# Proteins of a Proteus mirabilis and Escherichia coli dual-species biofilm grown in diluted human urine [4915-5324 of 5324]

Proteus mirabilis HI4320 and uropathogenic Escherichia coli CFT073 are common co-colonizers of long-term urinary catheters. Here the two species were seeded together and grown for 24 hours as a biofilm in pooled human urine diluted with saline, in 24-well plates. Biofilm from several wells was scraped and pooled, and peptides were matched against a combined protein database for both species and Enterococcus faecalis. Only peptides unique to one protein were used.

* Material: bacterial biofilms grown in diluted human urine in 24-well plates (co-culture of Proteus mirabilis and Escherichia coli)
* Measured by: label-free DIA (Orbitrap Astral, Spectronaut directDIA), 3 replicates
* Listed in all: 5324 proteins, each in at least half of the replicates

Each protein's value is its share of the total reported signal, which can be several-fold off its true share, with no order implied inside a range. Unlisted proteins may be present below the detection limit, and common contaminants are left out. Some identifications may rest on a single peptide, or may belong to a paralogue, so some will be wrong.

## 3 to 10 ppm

| id | name | organism |
| --- | --- | --- |
| acpH | Acyl carrier protein phosphodiesterase | Escherichia coli |
| caiB | L-carnitine CoA-transferase | Proteus mirabilis |
| chbG | Chitooligosaccharide deacetylase | Escherichia coli |
| cusS | Sensor histidine kinase CusS | Escherichia coli |
| dctR | HTH-type transcriptional regulator DctR | Escherichia coli |
| dinG | ATP-dependent DNA helicase DinG | Escherichia coli |
| mdtC | Multidrug resistance protein MdtC | Proteus mirabilis |
| modC | Molybdenum import ATP-binding protein ModC | Escherichia coli |
| norR | Anaerobic nitric oxide reductase transcription regulator NorR | Escherichia coli |
| rmf | Ribosome modulation factor | Proteus mirabilis |
| rnhB | Ribonuclease HII | Escherichia coli |
| rppH | RNA pyrophosphohydrolase | Proteus mirabilis |
| rpsG | Small ribosomal subunit protein uS7 | Proteus mirabilis |
| tdcD | Propionate kinase | Escherichia coli |
| thiC | Phosphomethylpyrimidine synthase | Escherichia coli |
| thiM | Hydroxyethylthiazole kinase | Escherichia coli |
| thiQ | Thiamine import ATP-binding protein ThiQ | Escherichia coli |
| ugpA | sn-glycerol-3-phosphate transport system permease protein UgpA | Escherichia coli |
| ulaC | Ascorbate-specific PTS system EIIA component | Escherichia coli |
| WP_000019802.1 | cytochrome o ubiquinol oxidase subunit IV |  |
| WP_000020241.1 |  |  |
| WP_000041666.1 | selenate/tellurate reductase subunit YnfE |  |
| WP_000054625.1 | glycerol-3-phosphate responsive antiterminator |  |
| WP_000059376.1 |  |  |
| WP_000064025.1 | glycosyltransferase family A protein |  |
| WP_000075386.1 | LacI family DNA-binding transcriptional regulator |  |
| WP_000076001.1 | YfgG family protein |  |
| WP_000081990.1 | succinylornithine/acetylornithine transaminase |  |
| WP_000083433.1 | DUF1116 domain-containing protein |  |
| WP_000086884.1 | GGDEF domain-containing protein |  |
| WP_000104210.1 | transcriptional regulator TdcA |  |
| WP_000105733.1 | esterase YqiA |  |
| WP_000107720.1 | threonine/serine transporter TdcC |  |
| WP_000108301.1 | 6-carboxytetrahydropterin synthase QueD |  |
| WP_000111854.1 | acyl-CoA synthetase FdrA |  |
| WP_000125281.1 | acetoacetate metabolism transcriptional regulator AtoC |  |
| WP_000126293.1 | helix-turn-helix domain-containing protein |  |
| WP_000137289.1 | metalloregulator ArsR/SmtB family transcription factor |  |
| WP_000140506.1 | recombination regulator RecX |  |
| WP_000146357.1 | C4-type zinc finger protein YbiI |  |
| WP_000159201.1 | colibactin biosynthesis acyltransferase ClbG |  |
| WP_000162740.1 | tRNA (N6-isopentenyl adenosine(37)-C2)-methylthiotransferase MiaB |  |
| WP_000184858.1 | formate C-acetyltransferase |  |
| WP_000193393.1 | shikimate kinase AroL |  |
| WP_000194892.1 | microcin C ABC transporter ATP-binding protein YejF |  |
| WP_000202996.1 | zinc ABC transporter ATP-binding protein ZnuC |  |
| WP_000213368.1 | multidrug efflux MFS transporter Bcr |  |
| WP_000216560.1 | prophage tail fiber N-terminal domain-containing protein |  |
| WP_000243741.1 | RNase adapter RapZ |  |
| WP_000277856.1 | polysaccharide deacetylase family protein |  |
| WP_000281320.1 | DUF2002 family protein |  |
| WP_000282220.1 | hypothetical protein |  |
| WP_000365771.1 | HTH-type transcriptional activator IlvY |  |
| WP_000372397.1 | sulfate adenylyltransferase subunit CysD |  |
| WP_000377448.1 |  |  |
| WP_000387713.1 | ethanolamine utilization microcompartment protein EutM |  |
| WP_000399162.1 | glutathione-regulated potassium-efflux system protein KefB |  |
| WP_000406090.1 | FAD:protein FMN transferase ApbE |  |
| WP_000410198.1 | DUF3820 family protein |  |
| WP_000416895.1 | high-affinity branched-chain amino acid ABC transporter ATP-binding protein LivF |  |
| WP_000422149.1 | DedA family general envelope maintenance protein YqjA |  |
| WP_000424788.1 | YbfA family protein |  |
| WP_000424855.1 | fructose-6-phosphate aldolase |  |
| WP_000445658.1 | L-valine exporter subunit YgaZ |  |
| WP_000455227.1 | 4-hydroxybenzoate octaprenyltransferase |  |
| WP_000460504.1 | cysteine desulfidase |  |
| WP_000469033.1 | ABC transporter permease |  |
| WP_000489277.1 | catecholate siderophore receptor CirA |  |
| WP_000494233.1 | propanediol utilization response regulator transcription factor GrpQ |  |
| WP_000513800.1 | beta-aspartyl-peptidase |  |
| WP_000517479.1 | cell division protein FtsB |  |
| WP_000545665.1 | Trk system potassium transporter TrkH |  |
| WP_000549132.1 | SPI-7-type island replicative DNA helicase |  |
| WP_000571684.1 | nitrate reductase molybdenum cofactor assembly chaperone |  |
| WP_000583286.1 | putrescine export ABC transporter permease SapB |  |
| WP_000622140.1 | L-serine ammonia-lyase |  |
| WP_000645203.1 | zinc-binding dehydrogenase |  |
| WP_000654158.1 | hypothetical protein |  |
| WP_000654937.1 | P fimbrial usher protein PapC |  |
| WP_000667429.1 | PfkB family carbohydrate kinase |  |
| WP_000668515.1 | hypothetical protein |  |
| WP_000683090.1 |  |  |
| WP_000686607.1 | 16S rRNA (guanine(1516)-N(2))-methyltransferase RsmJ |  |
| WP_000687708.1 | nucleoside/nucleotide kinase family protein |  |
| WP_000689386.1 | TonB-dependent receptor PqqU |  |
| WP_000691930.1 | DUF333 domain-containing lipoprotein YoaF |  |
| WP_000702529.1 | nitrate reductase subunit beta |  |
| WP_000716791.1 | bifunctional allose-6-phosphate isomerase/ribose-5-phosphate isomerase RpiB |  |
| WP_000723717.1 | NADH-dependent methylglyoxal reductase |  |
| WP_000732244.1 | DoxX family protein |  |
| WP_000736044.1 | 8-oxo-dGTP diphosphatase MutT |  |
| WP_000758684.1 |  |  |
| WP_000760660.1 |  |  |
| WP_000765604.1 | bile acid:sodium symporter family protein |  |
| WP_000767411.1 | kinase inhibitor |  |
| WP_000805707.1 | acyl CoA:acetate/3-ketoacid CoA transferase |  |
| WP_000806638.1 | site-specific tyrosine recombinase XerD |  |
| WP_000832235.1 |  |  |
| WP_000832489.1 | TonB-dependent receptor plug domain-containing protein |  |
| WP_000843957.1 | DeoR/GlpR family DNA-binding transcription regulator |  |
| WP_000869018.1 | 3-dehydro-L-gulonate 2-dehydrogenase |  |
| WP_000873806.1 | efflux RND transporter periplasmic adaptor subunit |  |
| WP_000888713.1 | colanic acid biosynthesis acetyltransferase WcaB |  |
| WP_000907085.1 | YheU family protein |  |
| WP_000907613.1 | molybdopterin-guanine dinucleotide biosynthesis protein MobB |  |
| WP_000916763.1 | DNA polymerase III subunit theta |  |
| WP_000928723.1 | rhomboid family intramembrane serine protease GlpG |  |
| WP_000929436.1 | DNA-binding transcriptional regulator CdaR |  |
| WP_000956067.1 | NAD-dependent dihydropyrimidine dehydrogenase subunit PreA |  |
| WP_000985740.1 | Fic family protein |  |
| WP_000998353.1 | L-fucose:H+ symporter permease |  |
| WP_001006866.1 | YebO family protein |  |
| WP_001016597.1 | xanthine dehydrogenase iron sulfur-binding subunit XdhC |  |
| WP_001020385.1 | selenium-dependent molybdenum cofactor biosynthesis protein YqeB |  |
| WP_001027953.1 | DUF218 domain-containing protein YdcF |  |
| WP_001029878.1 | colibactin polyketide synthase ClbO |  |
| WP_001032936.1 | DNA-binding transcriptional regulator NemR |  |
| WP_001047547.1 | LysR family transcriptional regulator |  |
| WP_001048625.1 | ADP-forming succinate--CoA ligase subunit beta |  |
| WP_001059575.1 | D-threonate 4-phosphate dehydrogenase |  |
| WP_001087467.1 | RNA polymerase sigma factor FliA |  |
| WP_001111047.1 | ethanolamine utilization microcompartment protein EutL |  |
| WP_001166367.1 | nitrate reductase molybdenum cofactor assembly chaperone |  |
| WP_001168459.1 | anti-sigma-E factor RseA |  |
| WP_001182336.1 | purine nucleoside transporter PunC |  |
| WP_001188687.1 | two-component system response regulator CreB |  |
| WP_001192400.1 | transcription/translation regulatory transformer protein RfaH |  |
| WP_001195181.1 | fimbria/pilus periplasmic chaperone |  |
| WP_001196894.1 | zinc ribbon domain-containing protein |  |
| WP_001208051.1 | hypothetical protein |  |
| WP_001211898.1 | two-component system sensor histidine kinase ZraS |  |
| WP_001218845.1 |  |  |
| WP_001221477.1 | quorum sensing response regulator transcription factor QseB |  |
| WP_001221834.1 | SDR family oxidoreductase |  |
| WP_001224595.1 | DUF4434 family protein |  |
| WP_001226625.1 | dTDP-glucose 4,6-dehydratase |  |
| WP_001228249.1 | Ail/Lom family outer membrane beta-barrel protein |  |
| WP_001239911.1 | hypothetical protein |  |
| WP_001251634.1 | fosmidomycin MFS transporter |  |
| WP_001253543.1 | AsmA2 domain-containing protein YhdP |  |
| WP_001254828.1 | GntR family transcriptional regulator YhfZ |  |
| WP_001256201.1 | SmdB family multidrug efflux ABC transporter permease/ATP-binding protein |  |
| WP_001264957.1 | TMAO reductase system periplasmic protein TorT |  |
| WP_001295262.1 | IMPACT family protein |  |
| WP_001295431.1 | two-component regulatory system sensor histidine kinase BtsS |  |
| WP_001296216.1 | colanic acid biosynthesis phosphomannomutase CpsG |  |
| WP_001296251.1 | YfaZ family outer membrane protein |  |
| WP_001296386.1 | oligogalacturonate-specific porin KdgM family protein |  |
| WP_001296581.1 | 4'-phosphopantetheinyl transferase superfamily protein |  |
| WP_001296582.1 | adenine permease AdeP |  |
| WP_001297897.1 | signal transduction protein PmrD |  |
| WP_001298224.1 | CDP-alcohol phosphatidyltransferase family protein |  |
| WP_001298545.1 | galactoside O-acetyltransferase |  |
| WP_001298571.1 | glycyl-radical enzyme activating protein |  |
| WP_001298584.1 | sugar kinase |  |
| WP_001300397.1 | ribosome maturation factor RimP |  |
| WP_001300829.1 | LexA regulated protein |  |
| WP_001301171.1 | propanediol utilization system shell hexameric protein GrpH |  |
| WP_001304588.1 | F1C fimbrial protein subunit FocH |  |
| WP_001304842.1 | alkaline phosphatase |  |
| WP_001304976.1 | O-antigen ligase family protein |  |
| WP_001305006.1 | YidB family protein |  |
| WP_001305041.1 | primosomal protein N' |  |
| WP_001306186.1 | tail fiber domain-containing protein |  |
| WP_001308374.1 | DNA polymerase III subunit epsilon |  |
| WP_001313612.1 | transcriptional regulator BetI |  |
| WP_001327259.1 | colibactin non-ribosomal peptide synthetase ClbN |  |
| WP_001327411.1 | A/G-specific adenine glycosylase |  |
| WP_001357532.1 | DUF2501 domain-containing protein YjjA |  |
| WP_001441952.1 | phage shock protein PspD |  |
| WP_001443195.1 | adenosylcobalamin/alpha-ribazole phosphatase |  |
| WP_001528351.1 | arginine decarboxylase |  |
| WP_002361040.1 | Cof-type HAD-IIB family hydrolase |  |
| WP_004242759.1 | murein DD-endopeptidase MepM |  |
| WP_004242940.1 | LysR family transcriptional regulator |  |
| WP_004243198.1 | threonine/serine exporter ThrE family protein |  |
| WP_004243446.1 | MdtB/MuxB family multidrug efflux RND transporter permease subunit |  |
| WP_004243593.1 | hypothetical protein |  |
| WP_004243605.1 | hypothetical protein |  |
| WP_004243750.1 | sulfite exporter TauE/SafE family protein |  |
| WP_004243961.1 | L-lactate permease |  |
| WP_004244029.1 | single-stranded-DNA-specific exonuclease RecJ |  |
| WP_004244192.1 | OmpG porin family protein |  |
| WP_004244200.1 | glycoside hydrolase family 88 protein |  |
| WP_004244256.1 | mechanosensitive ion channel family protein |  |
| WP_004244323.1 | fimbrial protein |  |
| WP_004244338.1 | BglG family transcription antiterminator LicT |  |
| WP_004244408.1 | helix-turn-helix transcriptional regulator |  |
| WP_004244473.1 | GTP 3',8-cyclase MoaA |  |
| WP_004244614.1 | helix-turn-helix domain-containing protein |  |
| WP_004244841.1 | hypothetical protein |  |
| WP_004245041.1 | YacC family pilotin-like protein |  |
| WP_004245235.1 | energy transducer TonB |  |
| WP_004245414.1 | hydrogenase maturation factor HybG |  |
| WP_004245484.1 | flavodoxin |  |
| WP_004245619.1 | sugar kinase |  |
| WP_004245652.1 | ribosomal protein S18-alanine N-acetyltransferase |  |
| WP_004246318.1 | ATP-dependent DNA helicase RecQ |  |
| WP_004246518.1 | metallophosphoesterase |  |
| WP_004246607.1 | ribokinase |  |
| WP_004246789.1 | phosphate ABC transporter permease PstC |  |
| WP_004247050.1 | bifunctional murein DD-endopeptidase/murein LD-carboxypeptidase |  |
| WP_004247224.1 | outer membrane protein OmpK |  |
| WP_004247505.1 | phage tail protein |  |
| WP_004247579.1 | ATP-dependent DNA helicase DinG |  |
| WP_004247631.1 | cold-shock protein |  |
| WP_004247967.1 | C4-dicarboxylic acid transporter DauA |  |
| WP_004247978.1 | phosphodiester glycosidase family protein |  |
| WP_004248123.1 |  |  |
| WP_004248163.1 | hypothetical protein |  |
| WP_004248496.1 | DMT family protein |  |
| WP_004248614.1 | N-acetylglucosamine-6-phosphate deacetylase |  |
| WP_004248677.1 | fimbrial protein |  |
| WP_004249015.1 | formate dehydrogenase subunit alpha |  |
| WP_004249023.1 | MFS transporter |  |
| WP_004250113.1 | fimbrial protein |  |
| WP_004250719.1 | phage baseplate protein |  |
| WP_004251149.1 | MFS transporter |  |
| WP_004252595.1 | 4Fe-4S dicluster domain-containing protein |  |
| WP_004252657.1 | ABC transporter ATP-binding protein/permease |  |
| WP_011076734.1 | formate dehydrogenase H subunit alpha, selenocysteine-containing |  |
| WP_012367459.1 |  |  |
| WP_012367491.1 |  |  |
| WP_012367539.1 |  |  |
| WP_012367815.1 | lipase family protein |  |
| WP_012367842.1 | PefC/AfrB family outer membrane usher protein |  |
| WP_012367857.1 |  |  |
| WP_012367961.1 |  |  |
| WP_012367995.1 | phosphate starvation-inducible protein PhoH |  |
| WP_012368062.1 |  |  |
| WP_012368064.1 |  |  |
| WP_012368081.1 | DMSO/selenate family reductase complex A subunit |  |
| WP_012368125.1 |  |  |
| WP_012368145.1 |  |  |
| WP_012368162.1 | hypothetical protein |  |
| WP_012368296.1 |  |  |
| WP_012368370.1 | hypothetical protein |  |
| WP_012368372.1 | hypothetical protein |  |
| WP_012368383.1 |  |  |
| WP_012368452.1 |  |  |
| WP_012368468.1 |  |  |
| WP_012368471.1 |  |  |
| WP_012368664.1 | serine acetyltransferase |  |
| WP_012368714.1 |  |  |
| WP_012368745.1 | pirin family protein |  |
| WP_012368754.1 | hypothetical protein |  |
| WP_012368769.1 | plasmid-like protein |  |
| WP_012368807.1 | nitrate/nitrite two-component system sensor histidine kinase NarX |  |
| WP_012368810.1 |  |  |
| WP_012368832.1 | barstar family protein |  |
| WP_012368850.1 | DoxX family protein |  |
| WP_012368851.1 |  |  |
| WP_017827238.1 | invasion regulator SirB1 |  |
| WP_020946442.1 |  |  |
| WP_024182238.1 |  |  |
| WP_024182239.1 |  |  |
| WP_024182262.1 |  |  |
| WP_024182263.1 |  |  |
| WP_135050041.1 | hypothetical protein |  |
| WP_159048551.1 |  |  |
| WP_232504905.1 |  |  |

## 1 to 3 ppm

| gene or accession | description | organism |
| --- | --- | --- |
| arnE | Probable 4-amino-4-deoxy-L-arabinose-phosphoundecaprenol flippase subunit ArnE | Proteus mirabilis |
| dcuS | Sensor histidine kinase DcuS | Escherichia coli |
| digH | Glycosyl hydrolase DigH | Escherichia coli |
| fiu | Catecholate siderophore receptor Fiu | Escherichia coli |
| prfH | Peptide chain release factor homolog | Escherichia coli |
| rsxD | Ion-translocating oxidoreductase complex subunit D | Escherichia coli |
| truC | tRNA pseudouridine synthase C | Escherichia coli |
| wecD | dTDP-fucosamine acetyltransferase | Escherichia coli |
| WP_000006873.1 | allantoinase AllB |  |
| WP_000007436.1 | NadS family protein |  |
| WP_000015571.1 | propanediol utilization system shell hexameric protein GrpS |  |
| WP_000019322.1 | hypothetical protein |  |
| WP_000028953.1 | iron-sulfur cluster assembly protein IscA |  |
| WP_000030923.1 | dethiobiotin synthase |  |
| WP_000043712.1 | diguanylate cyclase |  |
| WP_000047069.1 | monofunctional biosynthetic peptidoglycan transglycosylase |  |
| WP_000083664.1 | tRNA(1)(Val) (adenine(37)-N(6))-methyltransferase TrmN |  |
| WP_000084027.1 |  |  |
| WP_000086197.1 | inverse autotransporter invasin YchO |  |
| WP_000097082.1 | galactarate/glucarate/glycerate transporter GudP |  |
| WP_000105415.1 | putrescine ABC transporter permease PotH |  |
| WP_000127063.1 | 2-dehydro-3-deoxygalactonokinase |  |
| WP_000131721.1 | peptidoglycan glycosyltransferase MrdB |  |
| WP_000156817.1 | DNA-binding transcriptional regulator CsiR |  |
| WP_000192752.1 | 5-formyltetrahydrofolate cyclo-ligase |  |
| WP_000202798.1 | YejG family protein |  |
| WP_000208383.1 | DUF6088 family protein |  |
| WP_000218360.1 | PTS ascorbate transporter subunit IIB |  |
| WP_000220273.1 | cytochrome c nitrite reductase Fe-S protein |  |
| WP_000224596.1 |  |  |
| WP_000239981.1 | radical SAM family heme chaperone HemW |  |
| WP_000244187.1 | 3-phenylpropionate MFS transporter |  |
| WP_000266543.1 | hypothetical protein |  |
| WP_000285610.1 | Zn(2+)-responsive transcriptional regulator |  |
| WP_000414563.1 | LysR substrate-binding domain-containing protein |  |
| WP_000429166.1 | DNA-binding transcriptional regulator SutR |  |
| WP_000474088.1 | reactive chlorine resistance periplasmic protein RclB |  |
| WP_000497141.1 | biofilm formation regulator BssR |  |
| WP_000501612.1 | microcin C ABC transporter permease YejB |  |
| WP_000533536.1 | phosphate starvation-inducible protein PhoH |  |
| WP_000576092.1 | YhcH/YjgK/YiaL family protein |  |
| WP_000615818.1 | flagella biosynthesis regulator Flk |  |
| WP_000666045.1 | arginine repressor |  |
| WP_000695438.1 | alpha-glucosidase |  |
| WP_000825647.1 | membrane protein |  |
| WP_000910915.1 | hypothetical protein |  |
| WP_000946214.1 | TolC family protein |  |
| WP_000983255.1 | acetolactate synthase 2 small subunit |  |
| WP_000990275.1 | N-acetylmuramoyl-L-alanine amidase AmiB |  |
| WP_000991427.1 |  |  |
| WP_001000377.1 | anaerobic glycerol-3-phosphate dehydrogenase subunit GlpC |  |
| WP_001007730.1 | YheV family putative zinc ribbon protein |  |
| WP_001007778.1 | metal-binding protein ZinT |  |
| WP_001050672.1 | murein biosynthesis integral membrane protein MurJ |  |
| WP_001055874.1 | flavodoxin FldB |  |
| WP_001061658.1 | putrescine ABC transporter permease PotI |  |
| WP_001075212.1 | hypothetical protein |  |
| WP_001089230.1 | elongation factor P hydroxylase |  |
| WP_001091509.1 | electron transfer flavoprotein subunit alpha/FixB family protein |  |
| WP_001107659.1 | carbamoyltransferase HypF |  |
| WP_001185152.1 | phosphoenolpyruvate--protein phosphotransferase |  |
| WP_001187189.1 |  |  |
| WP_001207638.1 | DUF3811 domain-containing protein |  |
| WP_001209785.1 | NlpC/P60 family protein |  |
| WP_001212984.1 | hydrogenase formation protein HypD |  |
| WP_001221290.1 | exonuclease subunit SbcD |  |
| WP_001241667.1 | leucyl/phenylalanyl-tRNA--protein transferase |  |
| WP_001249883.1 | nucleoside triphosphatase NudI |  |
| WP_001280828.1 | multidrug transporter subunit MdtD |  |
| WP_001295301.1 | GTP 3',8-cyclase MoaA |  |
| WP_001296285.1 | nitrate/nitrite two-component system sensor histidine kinase NarQ |  |
| WP_001296646.1 | DUF485 domain-containing protein |  |
| WP_001298004.1 | MFS transporter |  |
| WP_001298464.1 | increased serum survival lipoprotein Iss |  |
| WP_001298694.1 | DUF2799 domain-containing protein |  |
| WP_001304764.1 | nicotinate phosphoribosyltransferase |  |
| WP_001304820.1 | glycerate 3-kinase |  |
| WP_001313577.1 | hypothetical protein |  |
| WP_001314410.1 | threonine/serine exporter ThrE family protein |  |
| WP_001314420.1 | DNA-binding transcriptional regulator SgrR |  |
| WP_001339419.1 | type II toxin-antitoxin system toxin RatA |  |
| WP_001339473.1 |  |  |
| WP_001367564.1 | hypothetical protein |  |
| WP_001443088.1 | alpha-ketoglutarate permease |  |
| WP_001443152.1 | phosphoethanolamine transferase EptA |  |
| WP_001519352.1 | bacteriocin immunity protein |  |
| WP_001546148.1 | IS66-like element ISEc49 family transposase |  |
| WP_002355718.1 | sugar kinase |  |
| WP_004243130.1 | DUF1289 domain-containing protein |  |
| WP_004243239.1 | ABC transporter permease |  |
| WP_004243546.1 | flagellar biosynthesis protein FlhA |  |
| WP_004243565.1 | flagellar motor protein MotB |  |
| WP_004244914.1 | carboxymuconolactone decarboxylase family protein |  |
| WP_004245861.1 | BMC domain-containing protein |  |
| WP_004246828.1 | helix-turn-helix domain-containing protein |  |
| WP_004246836.1 | YceK/YidQ family lipoprotein |  |
| WP_004247221.1 | heme o synthase |  |
| WP_004247512.1 | hypothetical protein |  |
| WP_004247981.1 | dihydroneopterin triphosphate diphosphatase |  |
| WP_004248983.1 | DedA family protein |  |
| WP_004249028.1 | MFS transporter |  |
| WP_004249233.1 | electron transfer flavoprotein FixA |  |
| WP_004249488.1 | PIN domain-containing protein |  |
| WP_004251549.1 | colicin E3-like toxin immunity protein |  |
| WP_011076674.1 |  |  |
| WP_012367663.1 |  |  |
| WP_012367725.1 |  |  |
| WP_012367732.1 |  |  |
| WP_012367843.1 |  |  |
| WP_012367858.1 |  |  |
| WP_012367922.1 |  |  |
| WP_012367932.1 | LysE family transporter |  |
| WP_012367942.1 |  |  |
| WP_012368436.1 | trimeric autotransporter adhesin TaaP |  |
| WP_012368470.1 |  |  |
| WP_012368491.1 |  |  |
| WP_012368517.1 |  |  |
| WP_012368548.1 |  |  |
| WP_012368565.1 | PTS N,N'-diacetylchitobiose transporter subunit IIA |  |
| WP_012368582.1 |  |  |
| WP_012368622.1 |  |  |
| WP_012368640.1 | rRNA adenine N-6-methyltransferase family protein |  |
| WP_012368747.1 | integrase arm-type DNA-binding domain-containing protein |  |
| WP_012368784.1 | sulfite exporter TauE/SafE family protein |  |
| WP_012368841.1 | ClpXP protease specificity-enhancing factor |  |
| WP_014524935.1 |  |  |
| WP_017628548.1 | methyl-accepting chemotaxis protein |  |
| WP_041707082.1 |  |  |
| WP_255123145.1 | transcriptional regulator MelR |  |
| yjjB | Probable succinate transporter subunit YjjB | Proteus mirabilis |

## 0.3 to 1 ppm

| id | description |
| --- | --- |
| caiC | Crotonobetaine/carnitine--CoA ligase |
| WP_000160349.1 | multidrug efflux RND transporter periplasmic adaptor subunit AcrE |
| WP_000241011.1 | bifunctional murein DD-endopeptidase/murein LD-carboxypeptidase |
| WP_000347850.1 | acyl-CoA dehydrogenase |
| WP_000616773.1 | NAAT family transporter YchE |
| WP_001043459.1 | glycine zipper 2TM domain-containing protein |
| WP_001257847.1 | transcriptional regulator ArgR |
| WP_001332013.1 | hypothetical protein |
| WP_004243988.1 | cation diffusion facilitator family transporter |
| WP_004244255.1 | MFS transporter |
| WP_004247056.1 | tryptophan permease |
| WP_004248251.1 | nickel/cobalt transporter |
| WP_004250912.1 | DUF333 domain-containing protein |
| WP_012367523.1 | MFS transporter |
| WP_012367938.1 |  |
| WP_012368529.1 |  |
| WP_012368545.1 |  |
| WP_235692389.1 |  |
| WP_306300893.1 |  |